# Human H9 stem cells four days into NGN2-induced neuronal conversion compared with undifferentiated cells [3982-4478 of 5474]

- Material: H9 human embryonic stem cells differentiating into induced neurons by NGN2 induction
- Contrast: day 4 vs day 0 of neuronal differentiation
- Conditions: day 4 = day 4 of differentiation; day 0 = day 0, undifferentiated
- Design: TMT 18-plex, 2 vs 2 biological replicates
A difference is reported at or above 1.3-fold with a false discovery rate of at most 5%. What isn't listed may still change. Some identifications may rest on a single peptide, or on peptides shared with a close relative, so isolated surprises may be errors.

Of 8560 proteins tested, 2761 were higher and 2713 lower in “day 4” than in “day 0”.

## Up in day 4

| gene | fold change |
| --- | --- |
| ALG3 | 1.5x |
| RALGAPA1 | 1.5x |
| TGFB3 | 1.5x |
| PCBD2 | 1.5x |
| DTNBP1 | 1.5x |
| NF1 | 1.5x |
| PSEN1 | 1.5x |
| EPHX2 | 1.5x |
| GNA11 | 1.5x |
| BLTP1 | 1.5x |
| DDX6 | 1.5x |
| KPNA1 | 1.5x |
| SCCPDH | 1.5x |
| CAMTA2 | 1.5x |
| MAP3K3 | 1.5x |
| TLNRD1 | 1.5x |
| TBP | 1.5x |
| ATP6V1B1 | 1.5x |
| IGFBP3 | 1.5x |
| MAPK1 | 1.5x |
| M6PR | 1.5x |
| TMEM231 | 1.5x |
| SPAG9 | 1.5x |
| CUTA | 1.5x |
| MED8 | 1.5x |
| SORBS1 | 1.5x |
| SRCIN1 | 1.5x |
| ATL1 | 1.5x |
| AFDN | 1.5x |
| SPART | 1.5x |
| VBP1 | 1.5x |
| PPP6C | 1.5x |
| RAB3D | 1.5x |
| MRPS24 | 1.5x |
| LRCH3 | 1.5x |
| MAVS | 1.5x |
| ARL5A | 1.5x |
| CMSS1 | 1.5x |
| PRR14 | 1.5x |
| RCOR3 | 1.5x |
| AP2M1 | 1.5x |
| POGLUT1 | 1.5x |
| SH2B2 | 1.5x |
| ANKRD49 | 1.5x |
| RAD51B | 1.5x |
| KRIT1 | 1.5x |
| ZBED4 | 1.5x |
| PPA2 | 1.5x |
| OXCT1 | 1.5x |
| XYLB | 1.5x |
| HARS1 | 1.5x |
| SLC16A2 | 1.5x |
| RSPRY1 | 1.5x |
| MRPL23 | 1.5x |
| DCTN2 | 1.5x |
| CDK19 | 1.5x |
| HDLBP | 1.5x |
| HGS | 1.5x |
| C11orf68 | 1.5x |
| HDAC5 | 1.5x |
| SLC25A22 | 1.5x |
| ANXA5 | 1.5x |
| DNAJB2 | 1.5x |
| WWC3 | 1.5x |
| PHKA1 | 1.5x |
| MTMR3 | 1.5x |
| PEX19 | 1.5x |
| COLGALT1 | 1.5x |
| SH3GLB2 | 1.5x |
| HTD2 | 1.5x |
| PRKRA | 1.5x |
| PFDN4 | 1.5x |
| RAB28 | 1.5x |
| STOML1 | 1.5x |
| SEZ6L2 | 1.5x |
| UBR1 | 1.5x |
| SGSM3 | 1.5x |
| PKNOX2 | 1.5x |
| SPHK2 | 1.5x |
| NAGA | 1.5x |
| OGDH | 1.5x |
| CFDP1 | 1.5x |
| GNPTAB | 1.5x |
| TSEN34 | 1.5x |
| EXOC4 | 1.5x |
| TIPRL | 1.5x |
| TAF5L | 1.5x |
| ARPP19 | 1.5x |
| MIF | 1.5x |
| DNAJC5 | 1.5x |
| FGFRL1 | 1.5x |
| SH3KBP1 | 1.5x |
| HDHD2 | 1.5x |
| PTPRE | 1.5x |
| DAGLA | 1.5x |
| SEPTIN6 | 1.5x |
| TMEM263 | 1.5x |
| LZIC | 1.5x |
| PAM | 1.5x |
| PEX5 | 1.5x |
| KCTD7 | 1.5x |
| MED17 | 1.5x |
| ST8SIA3 | 1.5x |
| KIF1B | 1.5x |
| WDR19 | 1.5x |
| HARS2 | 1.5x |
| SSH2 | 1.5x |
| AK2 | 1.5x |
| ZFYVE9 | 1.5x |
| SLC35F6 | 1.5x |
| ROGDI | 1.5x |
| CIAO1 | 1.5x |
| MACROH2A2 | 1.5x |
| RPS6KB2 | 1.5x |
| NENF | 1.5x |
| NUBP2 | 1.5x |
| RAP1B | 1.5x |
| SH3BGRL | 1.5x |
| IFT56 | 1.5x |
| COX7A2L | 1.5x |
| MOSPD2 | 1.5x |
| GLT8D1 | 1.5x |
| GSTO1 | 1.5x |
| POLR2M | 1.5x |
| GNG5 | 1.5x |
| MON2 | 1.5x |
| RCCD1 | 1.5x |
| COPRS | 1.5x |
| WASF3 | 1.5x |
| TAMM41 | 1.5x |
| AGAP1 | 1.5x |
| CYB5R3 | 1.5x |
| ANO9 | 1.5x |
| RPTOR | 1.5x |
| TAB2 | 1.5x |
| SLC25A53 | 1.5x |
| COX6B1 | 1.5x |
| ZNF316 | 1.5x |
| ACSL1 | 1.5x |
| PPP4R2 | 1.5x |
| MT-CYB | 1.5x |
| FAM98B | 1.5x |
| SCYL3 | 1.5x |
| ZNF512 | 1.5x |
| CNOT6L | 1.5x |
| RAB3A | 1.5x |
| RAB40C | 1.5x |
| TFG | 1.5x |
| CDAN1 | 1.5x |
| FXYD6 | 1.5x |
| AP1S3 | 1.5x |
| UCHL3 | 1.5x |
| CPNE3 | 1.5x |
| PPP1R12A | 1.5x |
| GBF1 | 1.5x |
| MAN2B1 | 1.5x |
| REXO5 | 1.5x |
| TUBGCP3 | 1.5x |
| MIER2 | 1.5x |
| MPP2 | 1.5x |
| EIPR1 | 1.5x |
| PDIA6 | 1.5x |
| HIRIP3 | 1.5x |
| PLOD1 | 1.5x |
| TBCB | 1.5x |
| SGSH | 1.5x |
| RNF113A | 1.5x |
| HEPH | 1.5x |
| PRKACA | 1.5x |
| PLEKHA8 | 1.5x |
| DLST | 1.5x |
| RPS6KA3 | 1.5x |
| AKAP10 | 1.5x |
| HS2ST1 | 1.5x |
| IFFO2 | 1.5x |
| PRRC2B | 1.5x |
| PARS2 | 1.5x |
| FLOT2 | 1.5x |
| KIAA1549 | 1.5x |
| PCK2 | 1.5x |
| GLUL | 1.5x |
| HECTD3 | 1.5x |
| PSME2 | 1.5x |
| AKT2 | 1.5x |
| MBTPS1 | 1.5x |
| MEAK7 | 1.5x |
| MANEAL | 1.5x |
| MTHFR | 1.5x |
| INPP4A | 1.5x |
| CDK16 | 1.5x |
| AGPAT3 | 1.5x |
| ASXL2 | 1.5x |
| NLRX1 | 1.5x |
| ZNF740 | 1.5x |
| TSC1 | 1.5x |
| DOCK1 | 1.5x |
| GSK3A | 1.5x |
| SH3PXD2B | 1.5x |
| TACC2 | 1.5x |
| FBXW8 | 1.5x |
| TATDN2 | 1.5x |
| TBC1D10B | 1.5x |
| FHOD3 | 1.5x |
| GCA | 1.5x |
| RHOT1 | 1.5x |
| HEBP2 | 1.5x |
| CEP290 | 1.5x |
| CDH6 | 1.5x |
| HADHB | 1.5x |
| UBE4A | 1.5x |
| DDA1 | 1.5x |
| RFXANK | 1.5x |
| SEC61A1 | 1.5x |
| FANCL | 1.5x |
| CRTC2 | 1.5x |
| CKAP4 | 1.5x |
| SYK | 1.5x |
| HMBOX1 | 1.5x |
| USP6NL | 1.5x |
| SEPTIN8 | 1.5x |
| AKAP5 | 1.5x |
| GPSM2 | 1.5x |
| RPS6KB1 | 1.5x |
| PEPD | 1.5x |
| CSNK1G1 | 1.5x |
| RNPEPL1 | 1.5x |
| TCTN3 | 1.5x |
| RAVER2 | 1.5x |
| BCL2L2 | 1.5x |
| TBC1D2 | 1.5x |
| MMUT | 1.5x |
| ANKHD1 | 1.5x |
| FKBP5 | 1.5x |
| FDX1 | 1.5x |
| STARD3 | 1.5x |
| TMEM222 | 1.5x |
| ETFA | 1.5x |
| TBC1D12 | 1.5x |
| HIP1 | 1.5x |
| DGUOK | 1.5x |
| NMT2 | 1.5x |
| TMEM245 | 1.5x |
| GATD1 | 1.5x |
| ACY1 | 1.5x |
| RDX | 1.5x |
| HNRNPUL2 | 1.5x |
| TBL2 | 1.5x |
| LMAN1 | 1.5x |

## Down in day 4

| gene name | fold change |
| --- | --- |
| ATIC | 1.5x |
| MRS2 | 1.5x |
| CTBP2 | 1.5x |
| NCAPD2 | 1.5x |
| TXLNA | 1.5x |
| ACTG1 | 1.5x |
| NDC80 | 1.5x |
| KLHL12 | 1.5x |
| GCN1 | 1.5x |
| TASOR2 | 1.5x |
| ANKRD52 | 1.5x |
| REV1 | 1.5x |
| ANXA2 | 1.5x |
| TFB2M | 1.5x |
| HIF1A | 1.5x |
| KDM3A | 1.5x |
| VASH2 | 1.5x |
| A0A0B4J2A0 | 1.5x |
| ATP6V0A2 | 1.5x |
| MTA1 | 1.5x |
| BTBD10 | 1.5x |
| KRI1 | 1.5x |
| PRDM10 | 1.5x |
| MCM4 | 1.5x |
| OCIAD1 | 1.5x |
| NDE1 | 1.5x |
| USP25 | 1.5x |
| RXRG | 1.5x |
| TMUB1 | 1.5x |
| PDIK1L | 1.5x |
| EIF3F | 1.5x |
| RDH14 | 1.5x |
| RPS18 | 1.5x |
| KRR1 | 1.5x |
| GON4L | 1.5x |
| TTC38 | 1.5x |
| HGH1 | 1.5x |
| TASP1 | 1.5x |
| SH2D4A | 1.5x |
| BICD1 | 1.5x |
| L1CAM | 1.5x |
| TAF8 | 1.5x |
| A0A6Q8PHG4 | 1.5x |
| MPHOSPH9 | 1.5x |
| PCF11 | 1.5x |
| SPPL2B | 1.5x |
| ELP5 | 1.5x |
| RAB12 | 1.5x |
| NELL2 | 1.5x |
| TNC | 1.5x |
| TMEM177 | 1.5x |
| NCKIPSD | 1.5x |
| PIK3R2 | 1.5x |
| LIMK1 | 1.5x |
| NOCT | 1.5x |
| BSDC1 | 1.5x |
| RAD1 | 1.5x |
| BAG2 | 1.5x |
| MARK4 | 1.5x |
| ASNSD1 | 1.5x |
| RBMS2 | 1.5x |
| NSDHL | 1.5x |
| HSPA14 | 1.5x |
| RPL18A | 1.5x |
| MIX23 | 1.5x |
| RRP1B | 1.5x |
| RBMX | 1.5x |
| PEX1 | 1.5x |
| P3H4 | 1.5x |
| EIF3CL | 1.5x |
| GPS2 | 1.5x |
| FCGRT | 1.5x |
| UHRF1 | 1.5x |
| ARVCF | 1.5x |
| IPO7 | 1.5x |
| OXA1L | 1.5x |
| LPP | 1.5x |
| TMEM67 | 1.5x |
| NCAPG2 | 1.5x |
| ZNF507 | 1.5x |
| TMF1 | 1.5x |
| RNF169 | 1.5x |
| AHSA1 | 1.5x |
| IBTK | 1.5x |
| MZT2A | 1.5x |
| MPHOSPH8 | 1.5x |
| MCM9 | 1.5x |
| FANCD2 | 1.5x |
| GSR | 1.5x |
| ZFC3H1 | 1.5x |
| SIRT5 | 1.5x |
| POLD1 | 1.5x |
| MORC2 | 1.5x |
| GEMIN8 | 1.5x |
| LMO4 | 1.5x |
| KIF7 | 1.5x |
| UNC45A | 1.5x |
| CAAP1 | 1.5x |
| CPSF2 | 1.5x |
| PGAP6 | 1.5x |
| AHI1 | 1.5x |
| PRPF40B | 1.5x |
| NUP62 | 1.5x |
| ACTR5 | 1.5x |
| NPTX1 | 1.5x |
| LMNA | 1.5x |
| PRIM1 | 1.5x |
| KIZ | 1.5x |
| DNAAF5 | 1.5x |
| BCKDK | 1.5x |
| MED15 | 1.5x |
| SS18 | 1.5x |
| TBCA | 1.5x |
| GTF2I | 1.5x |
| ATP5MK | 1.5x |
| MTHFD2 | 1.5x |
| FARS2 | 1.5x |
| DDX39A | 1.5x |
| NFATC2IP | 1.5x |
| TRIM27 | 1.5x |
| PABPC4 | 1.5x |
| PGBD5 | 1.5x |
| FBXO28 | 1.5x |
| SDF4 | 1.5x |
| SMG7 | 1.5x |
| RTF2 | 1.5x |
| PUM1 | 1.5x |
| WDR6 | 1.5x |
| CLPTM1 | 1.5x |
| TMCO1 | 1.5x |
| NSUN2 | 1.5x |
| PBRM1 | 1.5x |
| ZNF598 | 1.5x |
| TMEM161A | 1.5x |
| PTRH2 | 1.5x |
| CILP2 | 1.5x |
| NGDN | 1.5x |
| EZR | 1.5x |
| LONP1 | 1.5x |
| HSP90B1 | 1.5x |
| OCIAD2 | 1.5x |
| CTIF | 1.5x |
| MTO1 | 1.5x |
| LRIF1 | 1.5x |
| NOMO2 | 1.5x |
| HNRNPL | 1.5x |
| MRPL12 | 1.5x |
| TRMT12 | 1.5x |
| QRICH1 | 1.5x |
| AP5B1 | 1.5x |
| CLP1 | 1.5x |
| DDAH1 | 1.5x |
| CCDC47 | 1.5x |
| AAMP | 1.5x |
| PRMT1 | 1.5x |
| L3MBTL2 | 1.5x |
| SCOC | 1.5x |
| ZGPAT | 1.5x |
| EURL | 1.5x |
| PDCL3 | 1.5x |
| MYBL2 | 1.5x |
| UBE2Z | 1.5x |
| SON | 1.5x |
| EIF3B | 1.5x |
| DAG1 | 1.5x |
| BLTP3B | 1.5x |
| ORC5 | 1.5x |
| NDUFA7 | 1.5x |
| SPAST | 1.5x |
| SPCS1 | 1.5x |
| TNFAIP8 | 1.5x |
| TOPORS | 1.5x |
| LRIG2 | 1.5x |
| AP3D1 | 1.5x |
| ZNF512B | 1.5x |
| SH3GL1 | 1.5x |
| PLEKHO1 | 1.5x |
| HTRA1 | 1.5x |
| AHCY | 1.5x |
| EP300 | 1.5x |
| RANBP6 | 1.5x |
| CCT8 | 1.5x |
| STAT5B | 1.5x |
| PCYT1B | 1.5x |
| COX20 | 1.5x |
| KNL1 | 1.5x |
| CTDSPL2 | 1.5x |
| TRMT6 | 1.5x |
| FAN1 | 1.5x |
| RIC8B | 1.5x |
| WRAP73 | 1.5x |
| ALG8 | 1.5x |
| PGD | 1.5x |
| RASA3 | 1.5x |
| ULK4 | 1.5x |
| QARS1 | 1.5x |
| DCAF4 | 1.5x |
| TMA16 | 1.5x |
| DPH2 | 1.5x |
| WDR77 | 1.5x |
| POLR3D | 1.5x |
| PHGDH | 1.5x |
| IRS2 | 1.4x |
| MTREX | 1.4x |
| WDCP | 1.4x |
| MCCC1 | 1.4x |
| WDR45 | 1.4x |
| GPATCH1 | 1.4x |
| MLF2 | 1.4x |
| GPBP1L1 | 1.4x |
| ZMPSTE24 | 1.4x |
| ATL2 | 1.4x |
| SARS2 | 1.4x |
| USP51 | 1.4x |
| CHEK2 | 1.4x |
| HECTD1 | 1.4x |
| BRD7 | 1.4x |
| CFAP97 | 1.4x |
| FRRS1L | 1.4x |
| MTMR7 | 1.4x |
| SACM1L | 1.4x |
| PUS3 | 1.4x |
| AMT | 1.4x |
| GPC6 | 1.4x |
| SDE2 | 1.4x |
| HDAC4 | 1.4x |
| RBM42 | 1.4x |
| BAZ1B | 1.4x |
| DOHH | 1.4x |
| INO80C | 1.4x |
| KYAT1 | 1.4x |
| YWHAH | 1.4x |
| NDUFB1 | 1.4x |
| CEP104 | 1.4x |
| POP1 | 1.4x |
| NUP54 | 1.4x |
| CLASP2 | 1.4x |
| ATXN2 | 1.4x |
| STIMATE | 1.4x |
| SET | 1.4x |
| CCT2 | 1.4x |
| RNF25 | 1.4x |
| GIGYF2 | 1.4x |
| BAZ1A | 1.4x |
| ANKS1A | 1.4x |
| LLPH | 1.4x |
| TAF7 | 1.4x |
| CYC1 | 1.4x |
| RIN1 | 1.4x |